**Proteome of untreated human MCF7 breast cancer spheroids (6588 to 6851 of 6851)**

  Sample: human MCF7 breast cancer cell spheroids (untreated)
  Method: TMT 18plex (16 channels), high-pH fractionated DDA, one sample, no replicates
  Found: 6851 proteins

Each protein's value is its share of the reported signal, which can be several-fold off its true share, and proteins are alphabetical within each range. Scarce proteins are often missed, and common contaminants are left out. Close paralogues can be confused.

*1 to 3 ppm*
  Ankyrin repeat and BTB/POZ domain-containing protein 2 (ABTB2)
  Arf-GAP with coiled-coil, ANK repeat and PH domain-containing protein 3 (ACAP3)
  AFG1-like ATPase (AFG1L)
  Aldo-keto reductase family 1 member B15 (AKR1B15)
  Aldehyde dehydrogenase, dimeric NADP-preferring (ALDH3A1)
  Alpha-ketoglutarate-dependent dioxygenase alkB homolog 7, mitochondrial (ALKBH7)
  Anoctamin-8 (ANO8)
  Amyloid-beta A4 precursor protein-binding family A member 3 (APBA3)
  Aryl hydrocarbon receptor nuclear translocator 2 (ARNT2)
  Cysteine protease ATG4C (ATG4C)
  Uncharacterized protein C9orf40 (C9orf40)
  Calcium/calmodulin-dependent protein kinase type 1 (CAMK1)
  Coiled-coil domain-containing protein 149 (CCDC149)
  Cytoskeleton-associated protein 2-like (CKAP2L)
  Coordinator of PRMT5 and differentiation stimulator (COPRS)
  Cytoplasmic polyadenylation element-binding protein 4 (CPEB4)
  Carbamoyl-phosphate synthase [ammonia], mitochondrial (CPS1)
  Coxsackievirus and adenovirus receptor (CXADR)
  DET1 homolog (DET1)
  Dystrobrevin beta (DTNB)
  FYVE, RhoGEF and PH domain-containing protein 4 (FGD4)
  FERM domain-containing protein 4A (FRMD4A)
  Tyrosine-protein kinase Fyn (FYN)
  GPALPP motifs-containing protein 1 (GPALPP1)
  E3 ubiquitin-protein ligase HACE1 (HACE1)
  HSPB1-associated protein 1 (HSPBAP1)
  Krueppel-like factor 4 (KLF4)
  LETM1 domain-containing protein 1 (LETMD1)
  Low-density lipoprotein receptor-related protein 8 (LRP8)
  Melanoma-associated antigen D4 (MAGED4)
  Microtubule-associated serine/threonine-protein kinase 4 (MAST4)
  Mitoguardin 2 (MIGA2)
  Mitochondrial ribosome-associated GTPase 1 (MTG1)
  Mucin-19 (MUC19)
  Nck-associated protein 5-like (NCKAP5L)
  Prolyl 4-hydroxylase subunit alpha-3 (P4HA3)
  Phosphoprotein associated with glycosphingolipid-enriched microdomains 1 (PAG1)
  Poly(rC)-binding protein 4 (PCBP4)
  Phorbol-12-myristate-13-acetate-induced protein 1 (PMAIP1)
  DNA polymerase kappa (POLK)
  Serine/threonine-protein phosphatase 2A 55 kDa regulatory subunit B delta isoform (PPP2R2D)
  Serine/threonine-protein phosphatase 2B catalytic subunit gamma isoform (PPP3CC)
  Proline/serine-rich coiled-coil protein 1 (PSRC1)
  Probable RNA-binding protein 23 (RBM23)
  Ryanodine receptor 3 (RYR3)
  Protein strawberry notch homolog 2 (SBNO2)
  SH3KBP1-binding protein 1 (SHKBP1)
  Protein Shroom4 (SHROOM4)
  Stathmin-3 (STMN3)
  Synapsin-1 (SYN1)
  Tudor domain-containing protein 3 (TDRD3)
  Tigger transposable element-derived protein 2 (TIGD2)
  Transducin-like enhancer protein 2 (TLE2)
  Transmembrane protein 94 (TMEM94)
  E3 ubiquitin-protein ligase TRIM62 (TRIM62)
  E3 ubiquitin-protein ligase TTC3 (TTC3)
  Gamma-tubulin complex component 5 (TUBGCP5)
  WD repeat-containing protein 62 (WDR62)
  Bifunctional 3'-5' exonuclease/ATP-dependent helicase WRN (WRN)
  5'-3' DNA helicase ZGRF1 (ZGRF1)
  Zinc finger protein 143 (ZNF143)
  Zinc finger protein 317 (ZNF317)
  Zinc finger protein 319 (ZNF319)
  Zinc finger protein 532 (ZNF532)
  Zinc finger protein 718 (ZNF718)
  Putative zinc finger and SCAN domain-containing protein 5D (ZSCAN5DP)
  Protein zwilch homolog (ZWILCH)
  Zinc finger protein ZXDC (ZXDC)

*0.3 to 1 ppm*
  Beta-alanine-activating enzyme (AASDH)
  Cholesterol transporter ABCA5 (ABCA5)
  ATP-binding cassette sub-family C member 6 (ABCC6)
  Actin-related protein 3B (ACTR3B)
  Activin receptor type-1B (ACVR1B)
  A disintegrin and metalloproteinase with thrombospondin motifs 15 (ADAMTS15)
  tRNA-specific adenosine deaminase 2 (ADAT2)
  Adenosylhomocysteinase 3 (AHCYL2)
  tRNA (carboxymethyluridine(34)-5-O)-methyltransferase ALKBH8 (ALKBH8)
  Ankyrin repeat domain-containing protein 26 (ANKRD26)
  Ankyrin repeat and SAM domain-containing protein 3 (ANKS3)
  Rho GTPase-activating protein 39 (ARHGAP39)
  Rho GTPase-activating protein 42 (ARHGAP42)
  Armadillo repeat-containing X-linked protein 5 (ARMCX5)
  Plasma membrane calcium-transporting ATPase 2 (ATP2B2)
  Probable phospholipid-transporting ATPase IIB (ATP9B)
  B-cell lymphoma 6 protein (BCL6)
  BET1-like protein (BET1L)
  Protein bicaudal D homolog 1 (BICD1)
  Bridge-like lipid transfer protein family member 3B (BLTP3B)
  CDK5 and ABL1 enzyme substrate 1 (CABLES1)
  Coiled-coil domain-containing protein 92 (CCDC92)
  Centriolar coiled-coil protein of 110 kDa (CCP110)
  Cadherin-2 (CDH2)
  CCAAT/enhancer-binding protein delta (CEBPD)
  Centrosomal protein of 63 kDa (CEP63)
  Consortin (CNST)
  Protein cordon-bleu (COBL)
  Copine-4 (CPNE4)
  Centrosome and spindle pole-associated protein 1 (CSPP1)
  Cystatin-SN (CST1)
  Cathepsin O (CTSO)
  Death-associated protein kinase 1 (DAPK1)
  DIS3-like exonuclease 1 (DIS3L)
  Disks large homolog 4 (DLG4)
  Dystrophin (DMD)
  Protein kintoun (DNAAF2)
  DnaJ homolog subfamily C member 4 (DNAJC4)
  Docking protein 1 (DOK1)
  Denticleless protein homolog (DTL)
  Dual specificity protein phosphatase 22 (DUSP22)
  Histone-lysine N-methyltransferase EZH1 (EZH1)
  Fanconi anemia group G protein (FANCG)
  FAST kinase domain-containing protein 1, mitochondrial (FASTKD1)
  F-box only protein 2 (FBXO2)
  F-BAR and double SH3 domains protein 2 (FCHSD2)
  FYVE, RhoGEF and PH domain-containing protein 1 (FGD1)
  FH2 domain-containing protein 1 (FHDC1)
  Folliculin-interacting protein 1 (FNIP1)
  Fibroblast growth factor receptor substrate 2 (FRS2)
  Protein furry homolog (FRY)
  Glucose-induced degradation protein 4 homolog (GID4)
  Translation factor GUF1, mitochondrial (GUF1)
  HLA class I histocompatibility antigen, alpha chain F (HLA-F)
  Putative endoplasmin-like protein (HSP90B2P)
  Heat shock 70 kDa protein 1-like (HSPA1L)
  Tyrosine-protein kinase JAK2 (JAK2)
  KAT8 regulatory NSL complex subunit 3 (KANSL3)
  Kazrin (KAZN)
  Protein TALPID3 (KIAA0586)
  Kinesin-like protein KIF18A (KIF18A)
  Outer kinetochore KNL1 complex subunit KNL1 (KNL1)
  Laminin subunit alpha-3 (LAMA3)
  La-related protein 1B (LARP1B)
  tRNA wybutosine-synthesizing protein 4 (LCMT2)
  Plastin-2 (LCP1)
  Leucine-rich repeats and immunoglobulin-like domains protein 2 (LRIG2)
  Low-density lipoprotein receptor-related protein 1B (LRP1B)
  Leucine-rich repeat and coiled-coil domain-containing protein 1 (LRRCC1)
  LysM and putative peptidoglycan-binding domain-containing protein 3 (LYSMD3)
  Leucine-zipper-like transcriptional regulator 1 (LZTR1)
  Metastasis-associated in colon cancer protein 1 (MACC1)
  Microtubule-associated protein 1A (MAP1A)
  Mitogen-activated protein kinase kinase kinase 3 (MAP3K3)
  Mucolipin-3 (MCOLN3)
  RNA-binding protein MEX3A (MEX3A)
  RNA-binding protein MEX3B (MEX3B)
  Mis18-binding protein 1 (MIS18BP1)
  Microphthalmia-associated transcription factor (MITF)
  Protein AF-17 (MLLT6)
  Matrix metalloproteinase-16 (MMP16)
  Molybdenum cofactor biosynthesis protein 1 (MOCS1)
  Vacuolar fusion protein MON1 homolog A (MON1A)
  Myocardin-related transcription factor A (MRTFA)
  Myotubularin-related protein 11 (MTMR11)
  Peptide chain release factor 1-like, mitochondrial (MTRF1L)
  Mitochondrial translation release factor in rescue (MTRFR)
  Myosin-2 (MYH2)
  Unconventional myosin-Ia (MYO1A)
  NEDD4-binding protein 2 (N4BP2)
  Neurogenic locus notch homolog protein 1 (NOTCH1)
  tRNA (cytosine(72)-C(5))-methyltransferase NSUN6 (NSUN6)
  Diphosphoinositol polyphosphate phosphohydrolase NUDT4B (NUDT4B)
  Protocadherin beta-9 (PCDHB9)
  Chronophin (PDXP)
  E3 ubiquitin-protein ligase PDZRN3 (PDZRN3)
  GPI ethanolamine phosphate transferase 1 (PIGN)
  Phosphatidylinositol 4,5-bisphosphate 3-kinase catalytic subunit delta isoform (PIK3CD)
  Phosphatidylinositol 3-kinase regulatory subunit gamma (PIK3R3)
  Plexin-A2 (PLXNA2)
  Plexin-A4 (PLXNA4)
  Liprin-beta-2 (PPFIBP2)
  Inactive tyrosine-protein kinase PRAG1 (PRAG1)
  Protein kinase C beta type (PRKCB)
  Protein arginine N-methyltransferase 2 (PRMT2)
  Pre-mRNA-processing factor 40 homolog B (PRPF40B)
  Proline-rich transmembrane protein 3 (PRRT3)
  Phosphoribosyltransferase domain-containing protein 1 (PRTFDC1)
  Presenilin-2 (PSEN2)
  Protein tyrosine phosphatase domain-containing protein 1 (PTPDC1)
  PX domain-containing protein 1 (PXDC1)
  E3 ubiquitin-protein ligase RFWD3 (RFWD3)
  Rhophilin-1 (RHPN1)
  Receptor-interacting serine/threonine-protein kinase 4 (RIPK4)
  RecQ-mediated genome instability protein 1 (RMI1)
  E3 ubiquitin-protein transferase RMND5A (RMND5A)
  E3 ubiquitin-protein ligase RNF19B (RNF19B)
  Probable ribosome biogenesis protein RLP24 (RSL24D1)
  Spindle assembly abnormal protein 6 homolog (SASS6)
  DNA-binding protein SATB2 (SATB2)
  Histone-lysine N-methyltransferase SETD5 (SETD5)
  SH3 and multiple ankyrin repeat domains protein 2 (SHANK2)
  Protein SHQ1 homolog (SHQ1)
  Signal-induced proliferation-associated 1-like protein 2 (SIPA1L2)
  Mitochondrial adenyl nucleotide antiporter SLC25A23 (SLC25A23)
  Solute carrier family 26 member 6 (SLC26A6)
  Zinc transporter ZIP1 (SLC39A1)
  Protein SLX4IP (SLX4IP)
  SWI/SNF-related matrix-associated actin-dependent regulator of chromatin subfamily D member 3 (SMARCD3)
  snRNA-activating protein complex subunit 3 (SNAPC3)
  Beta-synuclein (SNCB)
  Beta-1-syntrophin (SNTB1)
  Sorting nexin-14 (SNX14)
  Protein phosphatase Slingshot homolog 1 (SSH1)
  Striatin-interacting protein 2 (STRIP2)
  Threonine--tRNA ligase 2, cytoplasmic (TARS3)
  F-box-like/WD repeat-containing protein TBL1X (TBL1X)
  Transcriptional enhancer factor TEF-4 (TEAD2)
  Transcription factor Dp-1 (TFDP1)
  Transmembrane protein 41B (TMEM41B)
  Transmembrane protein 62 (TMEM62)
  Transmembrane protease serine 13 (TMPRSS13)
  TRAF2 and NCK-interacting protein kinase (TNIK)
  Trinucleotide repeat-containing gene 18 protein (TNRC18)
  TNF receptor-associated factor 3 (TRAF3)
  E3 ubiquitin ligase TRAF3IP2 (TRAF3IP2)
  Tripartite motif-containing protein 14 (TRIM14)
  Tripartite motif-containing protein 2 (TRIM2)
  E3 ubiquitin-protein ligase TRIM22 (TRIM22)
  E3 ubiquitin-protein ligase TRIM36 (TRIM36)
  Testis-specific Y-encoded-like protein 2 (TSPYL2)
  Tetratricopeptide repeat protein 14 (TTC14)
  Tubulin gamma-2 chain (TUBG2)
  Gamma-tubulin complex component 6 (TUBGCP6)
  Ubiquitin-ribosomal protein eL40 fusion protein (UBA52)
  V-set and immunoglobulin domain-containing protein 10 (VSIG10)
  von Willebrand factor A domain-containing protein 5A (VWA5A)
  rRNA N(6)-adenosine-methyltransferase ZCCHC4 (ZCCHC4)
  Zinc finger protein 42 homolog (ZFP42)
  Zinc finger protein 184 (ZNF184)
  Zinc finger protein 189 (ZNF189)
  Zinc finger protein 248 (ZNF248)
  Zinc finger protein 503 (ZNF503)
  Zinc finger protein 521 (ZNF521)
  Zinc finger protein 644 (ZNF644)
  Zinc finger protein 7 (ZNF7)
  Zinc finger protein 8 (ZNF8)
  Zinc finger protein 845 (ZNF845)

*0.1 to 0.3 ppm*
  Amyloid-beta A4 precursor protein-binding family A member 2 (APBA2)
  Coiled-coil domain-containing protein 106 (CCDC106)
  Cadherin-24 (CDH24)
  Collagen alpha-3(VI) chain (COL6A3)
  Dedicator of cytokinesis protein 2 (DOCK2)
  Fas-binding factor 1 (FBF1)
  Histone-lysine N-methyltransferase, H3 lysine-36 specific (NSD1)
  Palmdelphin (PALMD)
  RANBP2-like and GRIP domain-containing protein 1 (RGPD1)
  RANBP2-like and GRIP domain-containing protein 8 (RGPD8)
  Rho-related BTB domain-containing protein 1 (RHOBTB1)
  Sphingosine 1-phosphate receptor 5 (S1PR5)
  Src kinase-associated phosphoprotein 2 (SKAP2)
  SLIT and NTRK-like protein 6 (SLITRK6)
  SCL-interrupting locus protein (STIL)
  Stonin-1 (STON1)
  Serine/threonine-protein kinase ULK2 (ULK2)
  WASH complex subunit 2C (WASHC2C)
  Zinc finger protein with KRAB and SCAN domains 4 (ZKSCAN4)
  Zinc finger protein 263 (ZNF263)
  Zinc finger protein 300 (ZNF300)

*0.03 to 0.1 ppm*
  Aldehyde dehydrogenase 1A1 (ALDH1A1)
  Apolipoprotein L1 (APOL1)
  Transcription factor Jun (JUN)
  MAP/microtubule affinity-regulating kinase 4 (MARK4)
  RNA-binding protein 4B (RBM4B)
  Endophilin-A1 (SH3GL2)
  Tubulin alpha-1A chain (TUBA1A)